NCU10927, Signal recognition particle subunit SRP68 in Neurospora crassa [A7UWE1]

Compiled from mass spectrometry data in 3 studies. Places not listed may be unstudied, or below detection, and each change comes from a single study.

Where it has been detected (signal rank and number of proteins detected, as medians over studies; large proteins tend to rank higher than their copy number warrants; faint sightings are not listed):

mycelium  no. 520 of 3600 (1 study)
conidia  no. 670 of 3600 (1 study)
cultured cells  no. 1000 of 3200 (2 studies, 670 to 1400)